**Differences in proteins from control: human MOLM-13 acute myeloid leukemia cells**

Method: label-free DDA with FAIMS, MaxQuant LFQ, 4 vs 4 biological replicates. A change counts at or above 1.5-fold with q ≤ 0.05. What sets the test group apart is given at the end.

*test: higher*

| Gene name | Accession | Name | Factor | q |
| --- | --- | --- | --- | --- |
| MPO | P05164 | Myeloperoxidase | 7.6-fold | 0.0004 |
| CFD | P00746 | Complement factor D | 5-fold | 0.0002 |
| ANXA1 | P04083 | Annexin A1 | 3.2-fold | 0.008 |
| EOGT | Q5NDL2 | EGF domain-specific O-linked N-acetylglucosamine transferase | 2.9-fold | 0.03 |
| CTSD | P07339 | Cathepsin D | 2.4-fold | 0.05 |
| CES1 | P23141 | Liver carboxylesterase 1 | 2.2-fold | 0.002 |
| MVP | Q14764 | Major vault protein | 2.1-fold | 0.02 |
| GEMIN4 | P57678 | Gem-associated protein 4 | 2.1-fold | 0.03 |
| SUN2 | Q9UH99 | SUN domain-containing protein 2 | 1.8-fold | 0.04 |
| KPNA2 | P52292 | Importin subunit alpha-1 | 1.8-fold | 0.04 |
| GSN | P06396 | Gelsolin | 1.7-fold | 0.03 |
| MAN2B1 | O00754 | Lysosomal alpha-mannosidase | 1.7-fold | 0.002 |
| MOGS | Q13724 | Mannosyl-oligosaccharide glucosidase | 1.6-fold | 0.03 |
| TOP2A | P11388 | DNA topoisomerase 2-alpha | 1.6-fold | 0.04 |

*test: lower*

| Gene | Accession | Description | Factor | q |
| --- | --- | --- | --- | --- |
| EIF4H | Q15056 | Eukaryotic translation initiation factor 4H | 2.7-fold | 0.03 |
| PLAUR | Q03405 | Urokinase plasminogen activator surface receptor | 2.6-fold | 0.03 |
| SLC43A1 | O75387 | Large neutral amino acids transporter small subunit 3 | 2.4-fold | 0.03 |
| PRRC2C | Q9Y520 | Protein PRRC2C | 2.3-fold | 0.04 |
| DNMT1 | P26358 | DNA (cytosine-5)-methyltransferase 1 | 2-fold | 0.03 |
| SATB1 | Q01826 | DNA-binding protein SATB1 | 1.8-fold | 0.03 |
| BCAT1 | P54687 | Branched-chain-amino-acid aminotransferase, cytosolic | 1.7-fold | 0.03 |
| CDC5L | Q99459 | Cell division cycle 5-like protein | 1.7-fold | 0.03 |
| CIAO2B | Q9Y3D0 | Cytosolic iron-sulfur assembly component 2B | 1.6-fold | 0.04 |
| HNRNPA0 | Q13151 | Heterogeneous nuclear ribonucleoprotein A0 | 1.6-fold | 0.02 |
| DBN1 | Q16643 | Drebrin | 1.6-fold | 0.03 |
| PSAT1 | Q9Y617 | Phosphoserine aminotransferase | 1.5-fold | 0.009 |
| EIF2S2 | P20042 | Eukaryotic translation initiation factor 2 subunit 2 | 1.5-fold | 0.03 |
| IRF2BP2 | Q7Z5L9 | Interferon regulatory factor 2-binding protein 2 | 1.5-fold | 0.04 |

What differed: 0.5 µM decitabine vs untreated. Human MOLM-13 acute myeloid leukemia cells were cultured for 72 h with 0.5 µM decitabine (5-aza-2'-deoxycytidine) or left untreated, and whole-cell proteomes were compared by label-free mass spectrometry. Decitabine is a deoxycytidine analog that is built into DNA, where it covalently traps DNA methyltransferases. This causes their depletion, loss of DNA methylation and DNA damage. At this dose the drug induced apoptosis in part of the cells.

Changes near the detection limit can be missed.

DNA methyltransferase DNMT1 is lower, as expected when the enzyme is trapped on drug-containing DNA and degraded. The largest increases are in myeloperoxidase, complement factor D and annexin A1, linked to myeloid differentiation, and myeloperoxidase is a gene known to be demethylated and activated by this drug.